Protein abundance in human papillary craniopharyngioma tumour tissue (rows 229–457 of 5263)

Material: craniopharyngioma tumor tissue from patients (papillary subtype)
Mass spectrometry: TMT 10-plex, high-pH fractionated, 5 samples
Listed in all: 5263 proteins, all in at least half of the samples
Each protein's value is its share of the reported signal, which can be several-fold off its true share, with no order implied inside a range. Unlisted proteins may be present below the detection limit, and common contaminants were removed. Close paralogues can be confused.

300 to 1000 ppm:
A0A140VJX1, Testicular tissue protein Li 198
A8K7F6, cDNA FLJ78244, highly similar to Homo sapiens eukaryotic translation initiation factor 4A, isoform 1 (EIF4A1), mRNA
A8K7T4, cDNA FLJ75774, highly similar to Homo sapiens lectin, mannose-binding 2 (LMAN2), mRNA
A8K8U1, cDNA FLJ77762, highly similar to Homo sapiens cullin-associated and neddylation-dissociated 1 (CAND1), mRNA
ACT, Actin-like protein [Q562M3]
ACTR2, Actin-related protein 2 [P61160]
ACTR3, ARP3 actin-related protein 3 homolog (Yeast), isoform CRA_a [A0A024RAI1]
AGRN, Agrin [O00468]
AIFM1, Apoptosis-inducing factor 1, mitochondrial [O95831]
AK2, Adenylate kinase 2, mitochondrial [P54819]
ALDH2, Aldehyde dehydrogenase, mitochondrial [P05091]
ALDH3A2, Aldehyde dehydrogenase family 3 member A2 [P51648]
ALDH9A1, 4-trimethylaminobutyraldehyde dehydrogenase [P49189]
ANXA7, Annexin A7 [P20073]
AP2A1, AP-2 complex subunit alpha-1 [O95782]
APMAP, Adipocyte plasma membrane-associated protein [Q9HDC9]
APOE, Apolipoprotein E [P02649]
APOH, Beta-2-glycoprotein 1 [P02749]
ARF4, ADP-ribosylation factor 4 [P18085]
ARPC2, Arp2/3 complex 34 kDa subunit [Q53R19]
ASAH1, N-acylsphingosine amidohydrolase (Acid ceramidase) 1, isoform CRA_c [D3DSQ1]
ASPH, Aspartyl/asparaginyl beta-hydroxylase [Q12797]
ATL3, Atlastin-3 [Q6DD88]
ATP2B4, Plasma membrane calcium-transporting ATPase 4 [P23634]
ATP5F1C, ATP synthase F(1) complex subunit gamma, mitochondrial [P36542]
ATP5PO, ATP synthase peripheral stalk subunit OSCP, mitochondrial [P48047]
B2R6N9, cDNA, FLJ93042, highly similar to Homo sapiens signal sequence receptor, alpha (translocon-associated protein alpha) (SSR1), mRNA
B2R761, cDNA, FLJ93299, highly similar to Homo sapiens sterol carrier protein 2 (SCP2), mRNA
B2R9K8, cDNA, FLJ94440, highly similar to Homo sapiens chaperonin containing TCP1, subunit 6A (zeta 1)(CCT6A), mRNA
B3KMV8, cDNA FLJ12766 fis, clone NT2RP2001520, highly similar to Calcium-binding mitochondrial carrier protein Aralar1
B4DH07, cDNA FLJ53321, highly similar to Homo sapiens pitrilysin metallopeptidase 1 (PITRM1), mRNA
B4DJQ5, cDNA FLJ59211, highly similar to Glucosidase 2 subunit beta
B4DLV7, Rab GDP dissociation inhibitor
B4DW52, cDNA FLJ55253, highly similar to Actin, cytoplasmic 1
B4E1J8, cDNA FLJ56285, highly similar to ADP-ribosylation factor-like protein 8B
B7Z539, cDNA FLJ56954, highly similar to Inter-alpha-trypsin inhibitor heavy chain H1
BASP1, Brain acid soluble protein 1 [P80723]
CACNA2D1, Voltage-dependent calcium channel subunit alpha-2/delta-1 [P54289]
CAP1, Adenylyl cyclase-associated protein [D3DPU2]
CAPN1, Calpain-1 catalytic subunit [P07384]
CAPZA1, F-actin-capping protein subunit alpha-1 [P52907]
CAPZB, Capping protein (Actin filament) muscle Z-line, beta, isoform CRA_d [B1AK88]
CBR1, Carbonyl reductase [NADPH] 1 [P16152]
CCT2, T-complex protein 1 subunit beta [P78371]
CCT4, T-complex protein 1 subunit delta [P50991]
CD59, CD59 glycoprotein [P13987]
CD9, Tetraspanin [G8JLH6]
CLTB, Clathrin light chain B [P09497]
CLU, Clusterin [P10909]
COL15A1, Collagen alpha-1(XV) chain [P39059]
COL18A1, Collagen alpha-1(XVIII) chain [P39060]
COL3A1, Collagen alpha-1(III) chain [P02461]
COL4A2, Collagen alpha-2(IV) chain [P08572]
COPB1, Coatomer subunit beta [P53618]
COPB2, Coatomer subunit beta' [P35606]
COPG1, Coatomer subunit gamma-1 [Q9Y678]
CPNE3, Copine III, isoform CRA_a [A0A024R994]
CPT2, Carnitine O-palmitoyltransferase 2, mitochondrial [P23786]
CS, Citrate synthase, mitochondrial [O75390]
CTNNB1, Catenin beta-1 [P35222]
CTNND1, Catenin delta-1 [O60716]
CYB5R1, NADH-cytochrome b5 reductase 1 [Q9UHQ9]
DDB1, DNA damage-binding protein 1 [Q16531]
DDOST, Dolichyl-diphosphooligosaccharide--protein glycosyltransferase 48 kDa subunit [A0A024RAD5]
DDX3X, ATP-dependent RNA helicase DDX3X [A0A0D9SF53]
DDX48, DEAD (Asp-Glu-Ala-Asp) box polypeptide 48, isoform CRA_a [A0A024R8W0]
DECR1, 2,4-dienoyl CoA reductase 1, mitochondrial, isoform CRA_b [A0A024R9D7]
DHX9, ATP-dependent RNA helicase A [Q08211]
DKFZp686C15213, Uncharacterized protein DKFZp686C15213 [Q6MZU6]
DKFZp686K18196, Uncharacterized protein DKFZp686K18196 [Q6N092]
DLAT, Acetyltransferase component of pyruvate dehydrogenase complex [A0A024R3D8]
DLST, Dihydrolipoyllysine-residue succinyltransferase component of 2-oxoglutarate dehydrogenase complex, mitochondrial [P36957]
DNM2, Dynamin-2 [P50570]
DPT, Dermatopontin [Q07507]
DPYSL2, Dihydropyrimidinase-related protein 2 [A0A1C7CYX9]
DPYSL3, Dihydropyrimidinase-related protein 3 [Q14195]
DRIP4, Dopamine receptor interacting protein 4 [Q4W4Y1]
DSG2, Desmoglein-2 [Q14126]
DST, Dystonin [Q03001]
E9KL35, Epididymis tissue sperm binding protein Li 3a
ECH1, Delta(3,5)-Delta(2,4)-dienoyl-CoA isomerase, mitochondrial [Q13011]
ECHS1, Enoyl-CoA hydratase, mitochondrial [P30084]
ECM1, Extracellular matrix protein 1 [Q16610]
EEF1G, Elongation factor 1-gamma [P26641]
EMILIN1, EMILIN-1 [Q9Y6C2]
ENDOD1, Endonuclease domain-containing 1 protein [O94919]
ERP29, Endoplasmic reticulum resident protein 29 [P30040]
ESYT1, Extended synaptotagmin-1 [Q9BSJ8]
ETFB, Electron transfer flavoprotein subunit beta [P38117]
EZR, Ezrin [E7EQR4]
F2, Prothrombin [P00734]
F4ZW62, Interleukin enhancer-binding factor 2
FREM2, FRAS1-related extracellular matrix protein 2 [Q5SZK8]
FTL, Ferritin light chain [P02792]
GLG1, Golgi apparatus protein 1 [Q92896]
GNAO1, Guanine nucleotide-binding protein G(o) subunit alpha [P09471]
GOLGB1, Golgin subfamily B member 1 [Q14789]
H1-2, Histone H1.2 [P16403]
H2AC18, Histone H2A type 2-A [Q6FI13]
HEL-S-2a, Epididymis secretory sperm binding protein Li 2a [V9HW12]
HEL-S-69, Epididymis secretory protein Li 69 [V9HW37]
HEL57, Epididymis luminal protein 57 [V9HWH1]
HIBCH, 3-hydroxyisobutyryl-CoA hydrolase, mitochondrial [Q6NVY1]
HMGB1, High-mobility group box 1, isoform CRA_a [A0A024RDR0]
HNRNPA3, Heterogeneous nuclear ribonucleoprotein A3 [P51991]
HNRNPC, Heterogeneous nuclear ribonucleoproteins C1/C2 [P07910]
HNRNPD, Heterogeneous nuclear ribonucleoprotein D0 [Q14103]
HNRNPH1, Heterogeneous nuclear ribonucleoprotein H [G8JLB6]
HNRNPK, Heterogeneous nuclear ribonucleoprotein K [P61978]
HNRNPL, Heterogeneous nuclear ribonucleoprotein L [P14866]
HNRNPR, Heterogeneous nuclear ribonucleoprotein R [O43390]
HNRNPU, Heterogeneous nuclear ribonucleoprotein U [Q00839]
HNRNPUL2, Heterogeneous nuclear ribonucleoprotein U-like protein 2 [Q1KMD3]
HNRPA1, Heterogeneous nuclear ribonucleoprotein A1, isoform CRA_b [A0A024RAZ7]
HPX, Hemopexin [P02790]
HSD17B12, Very-long-chain 3-oxoacyl-CoA reductase [Q53GQ0]
HSDL2, Hydroxysteroid dehydrogenase-like protein 2 [Q6YN16]
HSPA4, Heat shock 70 kDa protein 4 [P34932]
IGHM, Immunoglobulin heavy constant mu [P01871]
ILF3, Interleukin enhancer-binding factor 3 [Q12906]
ITGA2, Integrin alpha-2 [P17301]
ITGA6, Integrin alpha-6 [P23229]
ITIH2, Inter-alpha (Globulin) inhibitor H2, isoform CRA_a [D3DRR6]
ITPR3, Inositol 1,4,5-trisphosphate-gated calcium channel ITPR3 [Q14573]
LAMA4, LAMA4 protein [Q5D044]
LAP3, Cytosol aminopeptidase [P28838]
LDHA, L-lactate dehydrogenase A chain [P00338]
LDHB, L-lactate dehydrogenase [Q5U077]
LETM1, Mitochondrial proton/calcium exchanger protein [O95202]
LGALS7, Galectin-7 [P47929]
LOC51064, Glutathione S-transferase kappa [Q6FII1]
LONP1, Lon protease homolog, mitochondrial [E5KMI6]
MACF1, Microtubule-actin cross-linking factor 1, isoforms 1/2/3/4/5 [Q9UPN3]
MAP1B, Microtubule-associated protein 1B, isoform CRA_b [A0A024RAM4]
MDH1, Malate dehydrogenase, cytoplasmic [P40925]
ME2, NAD-dependent malic enzyme, mitochondrial [P23368]
MME, Membrane metallo-endopeptidase [B7ZKY6]
MPO, Myeloperoxidase [P05164]
MYH14, Myosin-14 [Q7Z406]
MYL9, Myosin regulatory light polypeptide 9 [P24844]
MYO5A, Unconventional myosin-Va [Q9Y4I1]
NAPA, Alpha-soluble NSF attachment protein [P54920]
NDUFA10, NADH dehydrogenase [ubiquinone] 1 alpha subcomplex subunit 10, mitochondrial [E7ESZ7]
NDUFA9, NADH dehydrogenase [ubiquinone] 1 alpha subcomplex subunit 9, mitochondrial [Q16795]
NDUFS2, NADH dehydrogenase [ubiquinone] iron-sulfur protein 2, mitochondrial [O75306]
NDUFV1, NADH dehydrogenase [ubiquinone] flavoprotein 1, mitochondrial [P49821]
NID1, Nidogen-1 [P14543]
NID2, Nidogen-2 [Q14112]
NME1-NME2, Nucleoside diphosphate kinase [Q32Q12]
NONO, Non-POU domain containing octamer-binding isoform 1 [A0A0S2Z4Z9]
NPEPPS, Puromycin-sensitive aminopeptidase [P55786]
NSF, Vesicle-fusing ATPase [P46459]
ORM1, Alpha-1-acid glycoprotein 1 [P02763]
PA2G4, Proliferation-associated 2G4, 38kDa, isoform CRA_a [A0A024RB85]
PABPC1, Polyadenylate-binding protein 1 [P11940]
PARP1, Poly [ADP-ribose] polymerase 1 [P09874]
PC, Pyruvate carboxylase [A0A024R5C5]
PCBP2, Poly(rC)-binding protein 2 [Q15366]
PDHA1, Pyruvate dehydrogenase E1 component subunit alpha, somatic form, mitochondrial [P08559]
PDHB, Pyruvate dehydrogenase E1 component subunit beta, mitochondrial [P11177]
PFKL, ATP-dependent 6-phosphofructokinase, liver type [P17858]
PFN1, Profilin-1 [P07737]
PGAM1, Phosphoglycerate mutase [Q6FHU2]
PLS3, Plastin-3 [P13797]
PPA2, Inorganic pyrophosphatase 2, mitochondrial [Q9H2U2]
PRDX5, Peroxiredoxin-5, mitochondrial [P30044]
PRXL2A, Peroxiredoxin-like 2A [Q9BRX8]
PTPRC, Receptor-type tyrosine-protein phosphatase C [P08575]
Q59H77, T-complex protein 1 subunit gamma
Q6GMV8, Ig-like domain-containing protein
Q8TA92, Similar to AFG3 ATPase family gene 3-like 2 (Yeast)
Q8WVX7, Ribosomal protein S19
Q9BUM6, COL6A2 protein
RAB7A, RAB7, member RAS oncogene family, isoform CRA_a [A0A158RFU6]
RAP1B, RAP1B, member of RAS oncogene family, isoform CRA_a [A0A024RB87]
RPL10A, Large ribosomal subunit protein uL1 [P62906]
RPL3, Large ribosomal subunit protein uL3 [P39023]
RPL30, Large ribosomal subunit protein eL30 [P62888]
RPL5, Ribosomal protein L5 [A2RUM7]
RPL7A, Large ribosomal subunit protein eL8 [P62424]
RPL9, Large ribosomal subunit protein uL6 [Q53Z07]
RPLP0, 60S acidic ribosomal protein P0 [A0A024RBS2]
RPLP2, Large ribosomal subunit protein P2 [P05387]
RPS18, Small ribosomal subunit protein uS13 [P62269]
RPS2, Small ribosomal subunit protein uS5 [P15880]
RPS3A, Small ribosomal subunit protein eS1 [P61247]
RPS4X, Small ribosomal subunit protein eS4, X isoform [P62701]
RPSA, 40S ribosomal protein SA [A0A0C4DG17]
RRBP1, Ribosome-binding protein 1 [Q9P2E9]
RTCB, RNA-splicing ligase RtcB homolog [Q9Y3I0]
S100A14, Protein S100-A14 [Q9HCY8]
S100A16, Protein S100-A16 [Q96FQ6]
S100A2, Protein S100-A2 [P29034]
S100A8, Protein S100-A8 [P05109]
SAMHD1, Deoxynucleoside triphosphate triphosphohydrolase SAMHD1 [Q9Y3Z3]
SCARB2, Lysosome membrane protein 2 [A0A1W2PRS1]
SDHB, Succinate dehydrogenase [ubiquinone] iron-sulfur subunit, mitochondrial [P21912]
SEC31A, Protein transport protein Sec31A [D6REX3]
SEPTIN2, Septin-2 [Q15019]
SEPTIN7, Septin-7 [Q16181]
SERPINB5, Serpin B5 [P36952]
SERPINC1, Serpin peptidase inhibitor, clade C (Antithrombin), member 1, isoform CRA_a [A0A024R944]
SERPINH1, Serpin H1 [P50454]
SLC25A11, Mitochondrial 2-oxoglutarate/malate carrier protein [Q02978]
SLC4A1, Anion exchange protein [E2RVJ0]
SNRNP200, U5 small nuclear ribonucleoprotein 200 kDa helicase [O75643]
SPTA1, Spectrin alpha chain, erythrocytic 1 [P02549]
SRSF1, Serine/arginine-rich-splicing factor 1 [J3KTL2]
SUCLA2, Succinate--CoA ligase [E5KS55]
SUCLG2, Succinate--CoA ligase [GDP-forming] subunit beta, mitochondrial [Q96I99]
TACSTD2, Tumor-associated calcium signal transducer 2 [C5IX07]
TCP1, T-complex protein 1 subunit alpha [P17987]
TINAGL1, Tubulointerstitial nephritis antigen-like [Q9GZM7]
TKT, Transketolase [P29401]
TMED2, Transmembrane emp24 domain-containing protein 2 [Q15363]
TNXB, Tenascin-X [P22105]
TPM1, Tropomyosin 1 (Alpha) isoform 4 [D9YZV5]
TPR, Nucleoprotein TPR [P12270]
TUBA4A, Tubulin alpha-4A chain [P68366]
TUBB, Tubulin beta chain [P07437]
TXNDC5, Thioredoxin domain-containing protein 5 [Q8NBS9]
UBE1, Testicular secretory protein Li 63 [A0A024R1A3]
UGGT1, UDP-glucose:glycoprotein glucosyltransferase 1 [Q9NYU2]
UQCRC1, Cytochrome b-c1 complex subunit 1, mitochondrial [P31930]
UQCRFS1, Cytochrome b-c1 complex subunit Rieske, mitochondrial [P47985]
VAT1, Synaptic vesicle membrane protein VAT-1 homolog [Q99536]
VPS35, Vacuolar protein sorting-associated protein 35 [Q96QK1]
XRCC5, X-ray repair cross-complementing protein 5 [P13010]
YWHAQ, 14-3-3 protein theta [P27348]